# Saccharomyces cerevisiae PEP3 (Vacuolar membrane protein PEP3)

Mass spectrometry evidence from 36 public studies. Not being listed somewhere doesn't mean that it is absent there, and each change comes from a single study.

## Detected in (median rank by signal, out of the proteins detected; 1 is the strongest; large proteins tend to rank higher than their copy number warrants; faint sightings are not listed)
cultured cells [no. 2000 of 3800 (29 studies, middle half 1600 to 2500)]

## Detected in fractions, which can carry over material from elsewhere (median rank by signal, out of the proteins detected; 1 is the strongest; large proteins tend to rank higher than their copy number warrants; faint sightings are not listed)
cultured cells, vacuoles [no. 190 of 1600 (4 studies, 74 to 430)]
cultured cells, vacuolar membrane [no. 410 of 2600 (1 study)]
cultured cells, chromatin [no. 880 of 4300 (2 studies, 870 to 900)]
cultured cells, 6,000 g pellet [no. 1100 of 4000 (1 study)]
cultured cells, 12,000 g pellet [no. 1000 of 3600 (1 study)]

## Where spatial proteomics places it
endosome [yeast cells]

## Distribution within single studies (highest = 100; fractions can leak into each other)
fractions of cultured cells: 6,000 g pellet 100, 12,000 g pellet 84, 3,000 g pellet 70, 24,000 g pellet 66, down to cytosol 17

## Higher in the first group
Saccharomyces cerevisiae cells; 37 °C for 60 min vs 25 °C, Hsf1-depleted Msn2/4-deleted cells: 1.8× (n=3)

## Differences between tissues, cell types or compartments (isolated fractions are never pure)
Saccharomyces cerevisiae cells expressing Elo3 bait grown in SCD complete medium; Elo3-isolated ER membranes vs whole cell lysate: 2.3× higher (n=3)
Saccharomyces cerevisiae cells expressing Rtn1 bait grown in SCD complete medium; Rtn1-isolated ER membranes vs whole cell lysate: 2.3× higher (n=3)